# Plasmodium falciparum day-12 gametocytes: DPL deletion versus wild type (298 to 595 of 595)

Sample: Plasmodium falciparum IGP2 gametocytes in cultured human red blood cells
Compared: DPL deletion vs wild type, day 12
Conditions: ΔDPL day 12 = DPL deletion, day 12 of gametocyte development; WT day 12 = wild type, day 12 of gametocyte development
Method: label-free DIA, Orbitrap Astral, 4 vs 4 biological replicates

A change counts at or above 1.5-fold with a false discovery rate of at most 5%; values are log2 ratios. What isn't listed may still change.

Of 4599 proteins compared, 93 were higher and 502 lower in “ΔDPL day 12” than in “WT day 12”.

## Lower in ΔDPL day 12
Symbol,Protein name,Log2 fold change
PF3D7_0205300,Uncharacterized protein,-2.3
PF3D7_1024400,Uncharacterized protein,-2.3
PF3D7_0521100,Uncharacterized protein,-2.3
PF3D7_0521900,Uncharacterized protein,-2.3
PF3D7_1413100,Uncharacterized protein,-2.2
PF3D7_1124200,"Thioredoxin-like protein, putative",-2.2
CDPK4,Calcium-dependent protein kinase 4,-2.2
PF3D7_0503200,ATPase AAA-type core domain-containing protein,-2.2
PF3D7_1403000,Uncharacterized protein,-2.2
PF3D7_1347000,"WD repeat-containing protein 92, putative",-2.2
PF3D7_1241700,"Replication factor C subunit 4, putative",-2.1
PF3D7_0726300,"DNA mismatch repair protein PMS1, putative",-2.1
PF3D7_1463200,"Replication factor C subunit 3, putative",-2.1
PF3D7_1207000,Uncharacterized protein,-2.1
PF3D7_0218000,"Replication factor C subunit 2, putative",-2.1
PF3D7_0912600,Uncharacterized protein,-2.1
PF3D7_1112700,Uncharacterized protein,-2.1
PF3D7_0312200,"Tetratricopeptide repeat protein, putative",-2.1
PF3D7_1132300,CST complex subunit STN1,-2.1
PF3D7_1421300,Uncharacterized protein,-2.1
PF3D7_0525900,non-specific serine/threonine protein kinase,-2.0
PFI0570w,"Translation factor GUF1 homolog, mitochondrial",-2.0
PF3D7_1408400,"FANCJ-like helicase, putative",-2.0
PF3D7_1317100,DNA helicase,-2.0
PF3D7_1442100,"Replication factor A protein 3, putative",-2.0
AKLP2,Inactive adenylate kinase,-2.0
PF3D7_1111100,"Replication factor C subunit 5, putative",-2.0
PF3D7_1355100,DNA replication licensing factor MCM6,-2.0
PF3D7_0523600,GINS subunit domain-containing protein,-2.0
PF3D7_1417800,DNA replication licensing factor MCM2,-2.0
PF3D7_1117800,DNA mismatch repair protein MLH,-2.0
PF3D7_1474200,Uncharacterized protein,-2.0
PF3D7_0411900,DNA polymerase,-2.0
PF3D7_1357500,"DNA helicase, putative",-1.9
PF3D7_1140500,"Myosin K, putative",-1.9
MCM7,,-1.9
PF3D7_0210200,Uncharacterized protein PF3D7_0210200,-1.9
PF3D7_0114100,Pfmc-2TM Maurer's cleft two transmembrane protein,-1.9
PF3D7_0818700,"DNA helicase, putative",-1.9
PF3D7_0923700,Uncharacterized protein,-1.9
PF3D7_0205600,Uncharacterized protein,-1.9
PF14_0257,Acidic leucine-rich nuclear phosphoprotein 32-related protein,-1.9
PF3D7_0809800,Uncharacterized protein,-1.9
PF3D7_0527000,DNA replication licensing factor MCM3,-1.9
PF3D7_1003900,Dynein attachment factor N-terminal domain-containing protein,-1.8
PF3D7_1463300,DNA polymerase alpha subunit B,-1.8
PF3D7_1245600,"Kinesin, putative",-1.8
PF3D7_0925000,Uncharacterized protein,-1.8
PF3D7_1021200,Uncharacterized protein,-1.8
PF3D7_1344900,Uncharacterized protein,-1.8
PF13_0326,Cofilin/actin-depolymerizing factor homolog 2,-1.8
PF3D7_1110800,Calmodulin binding protein,-1.8
PF3D7_1100800,Pfmc-2TM Maurer's cleft two transmembrane protein,-1.8
PF3D7_0307300,"Microtubule-associated protein RP/EB family, putative",-1.8
PF3D7_1401900,Leucine-rich repeat protein,-1.8
PF3D7_1120900,Heat shock factor-binding protein 1,-1.8
PF3D7_1211700,DNA helicase,-1.8
PF3D7_1433800,Uncharacterized protein,-1.8
PF3D7_0904800,"Replication protein A1, small",-1.8
PF3D7_0917500,J domain-containing protein,-1.8
PF3D7_0509100,Structural maintenance of chromosomes protein 4,-1.8
PF3D7_0630300,DNA-directed DNA polymerase,-1.8
PF3D7_0418100,"Protein SOC1, putative",-1.8
PF3D7_0514700,"MORN repeat protein, putative",-1.8
PF3D7_1241200,Uncharacterized protein,-1.8
PF3D7_1358600,"Zinc finger protein, putative",-1.8
PF3D7_1339000,Uncharacterized protein,-1.8
PF3D7_0709400,Cg7 protein,-1.7
PF3D7_0809600,separase,-1.7
PF3D7_0505500,DNA mismatch repair protein,-1.7
PCNA1,Proliferating cell nuclear antigen 1,-1.7
PF3D7_1144400,Uncharacterized protein,-1.7
APE1,DNA-(apurinic or apyrimidinic site) endonuclease,-1.7
MAL13P1.96,Structural maintenance of chromosomes protein 2,-1.7
PF3D7_1136000,Uncharacterized protein,-1.7
PF3D7_1327900,Uncharacterized protein,-1.7
PF3D7_0910900,DNA primase large subunit,-1.7
PF14_0366,DNA primase small subunit,-1.7
PF3D7_0111300,"P-loop containing nucleoside triphosphate hydrolase, putative",-1.7
PF3D7_1308100,"CCAAT-binding transcription factor, putative",-1.7
PF3D7_0300100,"Erythrocyte membrane protein 1, PfEMP1",-1.6
PF3D7_0824200,Uncharacterized protein,-1.6
PF3D7_1234300,DNA polymerase II subunit 2,-1.6
PF3D7_0107000.1,Centrin-1,-1.6
PF3D7_1473300,"CKK domain-containing protein, putative",-1.6
PF3D7_0510800,"WD repeat-containing protein, putative",-1.6
PF3D7_1359200,"High mobility group protein B4, putative",-1.6
PF3D7_1325200,L-lactate dehydrogenase,-1.6
PF3D7_1237000,SUMO-activating enzyme subunit,-1.6
PF3D7_1425600,"Zinc finger protein, putative",-1.6
PF3D7_0605300,Aurora kinase,-1.6
PF3D7_1326600,Uncharacterized protein,-1.6
PF3D7_1236600,"P25-alpha family protein, putative",-1.6
PF3D7_0314400,Serine/threonine-protein phosphatase,-1.5
PF3D7_0501700,"Anaphase-promoting complex subunit 3, putative",-1.5
PF3D7_1140200,Histone chaperone domain-containing protein,-1.5
PF3D7_1017000,DNA polymerase,-1.5
PF3D7_0728100,"Anaphase-promoting complex subunit 1, putative",-1.5
PF3D7_0517400,FACT complex subunit,-1.5
AK2,Adenylate kinase 2,-1.5
PF3D7_1010900,PIH1 N-terminal domain-containing protein,-1.5
PF3D7_1131600,"Kelch domain-containing protein, putative",-1.4
PF3D7_0502600,Uncharacterized protein,-1.4
PF3D7_1318500,Uncharacterized protein,-1.4
PF3D7_1441400,FACT complex subunit SSRP1,-1.4
PF3D7_0317500,Kinesin-5,-1.4
PF3D7_1441100,KS1 protein,-1.4
PF3D7_1143600,Uncharacterized protein,-1.4
PF3D7_1234400,"Microgamete surface protein MiGS, putative",-1.4
PF3D7_0616700,"Ras GTPAse, putative",-1.4
PF3D7_0710200,Uncharacterized protein,-1.4
PF3D7_1363200,Bifunctional polynucleotide phosphatase/kinase,-1.4
PF3D7_0713500,Uncharacterized protein,-1.3
PF3D7_0417900,Uncharacterized protein,-1.3
PF3D7_0518400,Cyclin,-1.3
PF3D7_1474400,Uncharacterized protein,-1.3
PF3D7_0718100,Exported serine/threonine protein kinase,-1.3
PF3D7_1114600,Uncharacterized protein,-1.3
PF3D7_0607400,"G-protein associated signal transduction protein, putative",-1.3
PF3D7_1238500,Uncharacterized protein,-1.3
PF3D7_1139300,"AP2 domain transcription factor, putative",-1.3
PF3D7_1227600,Uncharacterized protein,-1.3
PF3D7_0926800,Coiled-coil domain-containing protein 52,-1.2
PFF0380w,Protein PFF0380w,-1.2
PF3D7_1458500,"Spindle assembly abnormal protein 4, putative",-1.2
PF3D7_1105200,"WD repeat-containing protein WRAP73, putative",-1.2
PF3D7_1362200,RuvB-like helicase,-1.2
PF3D7_0826900,Uncharacterized protein,-1.2
PF3D7_1440000,Uncharacterized protein,-1.2
PF3D7_1319400,Uncharacterized protein,-1.2
PF3D7_1120700,Uncharacterized protein,-1.2
PF3D7_0616200,Kinetochore protein NDC80,-1.2
PF3D7_1020100,Dynein light chain roadblock,-1.1
PF3D7_0313600,Uncharacterized protein,-1.1
PF3D7_0601200,Pfmc-2TM Maurer's cleft two transmembrane protein,-1.1
PF3D7_1422600,Uncharacterized protein,-1.1
PF3D7_0501800,Protein HIRA,-1.1
PF3D7_1418100,"Liver specific protein 1, putative",-1.1
PF3D7_0914500,Uncharacterized protein,-1.1
PF3D7_0811000,"Cullin-1, putative",-1.1
PF3D7_1233200.1,Uncharacterized protein,-1.1
PF3D7_0821400,Uncharacterized protein,-1.1
PF3D7_1371800,Uncharacterized protein,-1.1
PF3D7_0714500,"Transcription elongation factor s-II, putative",-1.1
PF3D7_0505800,Small ubiquitin-related modifier,-1.1
PF3D7_1420500,"Protein GPR89, putative",-1.1
PF3D7_0724600,"Protein kinase, putative",-1.1
PF3D7_0928150,Uncharacterized protein,-1.1
PF3D7_1327500,Uncharacterized protein,-1.1
PF3D7_0804700,Uncharacterized protein,-1.1
PF3D7_1329300,"Chromatin assembly factor 1 subunit B, putative",-1.1
PF3D7_0825300,"SAYSvFN domain-containing protein, putative",-1.1
PF3D7_0917000,Merozoite organizing protein,-1.1
PF3D7_1304000,Condensin complex subunit 2,-1.0
PF3D7_0722000,RanBP2-type domain-containing protein,-1.0
PF3D7_1206900,Uncharacterized protein,-1.0
PF3D7_0506500,Uncharacterized protein,-1.0
PF3D7_0316500,"Kinetochore protein NUF2, putative",-1.0
PF3D7_0401800,Plasmodium RESA N-terminal domain-containing protein,-1.0
PF3D7_0619300,Uncharacterized protein,-1.0
PF3D7_1345900,Kinetochore protein SPC25,-1.0
PF3D7_0522600,Inner membrane complex protein,-1.0
PF3D7_1226800,ubiquitinyl hydrolase 1,-1.0
PF3D7_0607600,"Spindle assembly abnormal protein 6, putative",-1.0
PF3D7_0921500,Uncharacterized protein,-1.0
PF3D7_1301900,Uncharacterized protein,-1.0
PF3D7_0401900,Acyl-CoA synthetase,-1.0
PF3D7_1412100,"Mini-chromosome maintenance complex-binding protein, putative",-1.0
PF3D7_1413200,Sperm-specific protein Don juan,-1.0
PF3D7_0928100,Enkurin domain-containing protein,-0.9
PF3D7_1213600,Dynein light chain,-0.9
PF3D7_1403100,"Condensin complex subunit 1, putative",-0.9
PF3D7_0316700,"Protein YOP1, putative",-0.9
PF3D7_1231600,RNA helicase,-0.9
PF3D7_1144500,SUMO-activating enzyme subunit 1,-0.9
PF3D7_1228200,Uncharacterized protein,-0.9
PF3D7_1143500,Regulator of chromosome condensation,-0.9
PDEalpha,"cGMP-specific 3',5'-cyclic phosphodiesterase alpha",-0.9
PF3D7_0828300,Uncharacterized protein,-0.9
PF3D7_1458700,"Exonuclease V, mitochondrial, putative",-0.9
PF3D7_1250800,"DNA repair protein rhp16, putative",-0.9
PF3D7_0308000,"DNA polymerase delta small subunit, putative",-0.9
PF3D7_0213500,"Tetratricopeptide repeat protein, putative",-0.9
PF3D7_0810300,"Protein phosphatase PPM5, putative",-0.9
GBP130,Glycophorin-binding protein 130,-0.9
PF3D7_1432400,Leucine-rich repeat protein,-0.9
PF3D7_1127100,Deoxyuridine 5'-triphosphate nucleotidohydrolase,-0.9
PF3D7_1360700,"E3 SUMO-protein ligase PIAS, putative",-0.9
PF3D7_1224500,"Histone chaperone ASF1, putative",-0.9
PF3D7_1474600,"Vacuole membrane protein 1, putative",-0.9
PF3D7_1325900,Uncharacterized protein,-0.9
PF3D7_1038400,Gametocyte-specific protein,-0.9
PF3D7_0302100,non-specific serine/threonine protein kinase,-0.9
PF3D7_0500800,Mature parasite-infected erythrocyte surface antigen,-0.9
PF3D7_0529800,Uncharacterized protein,-0.9
PF3D7_1105500,Centrin-4,-0.9
PF3D7_1455200.1,"Methyltransferase, putative",-0.8
PF3D7_0806600,"Kinesin-like protein, putative",-0.8
PF3D7_0319400,"Kinesin-8, putative",-0.8
PF3D7_1443500,"Poly(A)-specific ribonuclease PARN, putative",-0.8
PF3D7_0919000,Nucleosome assembly protein,-0.8
PF3D7_1334800,MSP7-like protein,-0.8
PF3D7_1318300,Uncharacterized protein,-0.8
PF3D7_0408700,Perforin-like protein 1,-0.8
PF3D7_0932500,Palmitoyltransferase,-0.8
PF3D7_1139700,"NADPH:adrenodoxin oxidoreductase, mitochondrial",-0.8
PF3D7_1343300,"CDT1-like protein, putative",-0.8
PF3D7_1417700,DEK-C domain-containing protein,-0.8
PF3D7_1468800,"Splicing factor U2AF large subunit, putative",-0.8
PF3D7_1325600,Mitochondrial fission 1 protein,-0.8
PF3D7_1348400,Uncharacterized protein,-0.8
PF3D7_1470100,Uncharacterized protein,-0.8
PF3D7_1029500,Uncharacterized protein,-0.8
PF3D7_0927000,HSP90 co-chaperone p23,-0.8
PF3D7_1345800,Uncharacterized protein,-0.8
PF3D7_1403800,"Nuclear formin-like protein MISFIT, putative",-0.8
PF3D7_1010800,"50S ribosomal protein L22, mitochondrial, putative",-0.8
PF3D7_0300900,Stevor-like,-0.8
PF3D7_1037600,DNA 3'-5' helicase,-0.8
PF3D7_0409900,"Actin-like protein, putative",-0.8
CDPK1,Calcium-dependent protein kinase 1,-0.8
PF3D7_1452700,"U1 snRNP-associated protein, putative",-0.8
PF3D7_0614600,Uncharacterized protein,-0.8
PF3D7_1405300,DNA-directed primase/polymerase protein,-0.7
PF3D7_1149400,Uncharacterized protein,-0.7
PF3D7_1117200,Uncharacterized protein,-0.7
PF3D7_1405400,"DNA mismatch repair protein, putative",-0.7
PF3D7_1008200,"Endonuclease, putative",-0.7
PF3D7_1334500,MSP7-like protein,-0.7
PF3D7_0412700,"Erythrocyte membrane protein 1, PfEMP1",-0.7
PF3D7_1312200,Uncharacterized protein,-0.7
PF3D7_1437700,"Succinyl-CoA ligase, putative",-0.7
PF3D7_0309200,Aurora kinase,-0.7
PF3D7_0802800,Serine/threonine-protein phosphatase,-0.7
PF3D7_0622000,Transmembrane protein,-0.7
PF3D7_0521500,"Ribosomal large subunit pseudouridylate synthase, putative",-0.7
PF3D7_0203300,"ERCC1 nucleotide excision repair protein, putative",-0.7
PF3D7_1118800,"Actin-related protein 2/3 complex subunit 1, putative",-0.7
PF3D7_1216500,Male development gene 1,-0.7
PF3D7_0931800,"Proteasome subunit beta type-6, putative",-0.7
PF3D7_1005300,Uncharacterized protein,-0.7
PF3D7_1220400,"Debranching enzyme-associated ribonuclease, putative",-0.7
PF3D7_0934800,cAMP-dependent protein kinase catalytic subunit,-0.7
PF3D7_0627600,Uncharacterized protein,-0.7
PF3D7_1322200,TOG domain-containing protein,-0.7
PF3D7_1365700,"SNARE associated Golgi protein, putative",-0.7
PF3D7_0516700,"Ubiquitin carboxyl-terminal hydrolase 2, putative",-0.7
PF3D7_1201900,Uncharacterized protein,-0.7
PF3D7_1201000,Plasmodium RESA N-terminal domain-containing protein,-0.7
PF3D7_0510500,DNA topoisomerase 1,-0.7
PF3D7_1313900,"Ankyrin-repeat protein, putative",-0.7
PF3D7_0108000,Proteasome subunit beta,-0.6
PF3D7_0723800,NE-rich protein,-0.6
PF3D7_1232200,Dihydrolipoyl dehydrogenase,-0.6
PF3D7_0910700,"Actin-like protein, putative",-0.6
PF3D7_1367000,"Suppressor of kinetochore protein 1, putative",-0.6
PF3D7_1328100,Proteasome subunit beta,-0.6
PF3D7_0206000,"DNA repair protein RAD2, putative",-0.6
PF3D7_1452800,Uncharacterized protein,-0.6
PF3D7_1216700,Perforin-like protein 2,-0.6
PF3D7_0706600,Uncharacterized protein,-0.6
PF3D7_1401200,Lipoprotein,-0.6
PF3D7_1126800,"RNA-binding protein, putative",-0.6
PF3D7_1302500,Helicase ATP-binding domain-containing protein,-0.6
PF3D7_0104800,"Novel putative transporter 1, putative",-0.6
PF3D7_1011700,UV excision repair protein RAD23,-0.6
PF3D7_0928600,Uncharacterized protein,-0.6
PF3D7_1430500,Arp2/3 complex 34 kDa subunit,-0.6
PF3D7_1432600,Rad4 beta-hairpin domain-containing protein,-0.6
PF3D7_1304400,"PUB domain-containing protein, putative",-0.6
PF3D7_1027700.2,Centrin-3,-0.6
PF3D7_1448800,Appr-1-p processing domain protein,-0.6
PF3D7_0518300,Proteasome subunit beta,-0.6
PF3D7_1231300,TOG domain-containing protein,-0.6
PF3D7_0710000,Uncharacterized protein,-0.6
PF3D7_1143100,"AP2 domain transcription factor AP2-O, putative",-0.6
PF3D7_1326500,Uncharacterized protein,-0.6
PF3D7_1011000,Inner membrane complex sub-compartment protein 1,-0.6
PF3D7_1352600,"Protein kinase, putative",-0.6
PF3D7_1470900,Proteasome subunit beta,-0.6
PF3D7_0608500,Proteasome subunit alpha type-2,-0.6
PF3D7_1432500,"RNA methyltransferase, putative",-0.6
PF3D7_0933500,"Gamma-tubulin complex component, putative",-0.6
PF3D7_1467100,DNA-3-methyladenine glycosylase II,-0.6
PF3D7_1306700,Uncharacterized protein,-0.6
CAM,Calmodulin,-0.6
PF3D7_1208900,"Protein phosphatase PPM11, putative",-0.6
PF3D7_0202400,Translation-enhancing factor,-0.6
PF3D7_1425800,Uncharacterized protein,-0.6
PF3D7_0832200.1,Plasmodium RESA N-terminal domain-containing protein,-0.6
PF3D7_1135500,RRM domain-containing protein,-0.6
PF3D7_1419500,Uncharacterized protein,-0.6
PF3D7_0212900,Arginyl-tRNA--protein transferase,-0.6
PF3D7_1408200,"AP2 domain transcription factor AP2-G2, putative",-0.6
PF3D7_1312700,Uncharacterized protein,-0.6
PF3D7_1342500,Sporozoite protein essential for cell traversal,-0.6
PF3D7_0307700,Uncharacterized protein,-0.6
PF3D7_0831400,Plasmodium RESA N-terminal domain-containing protein,-0.6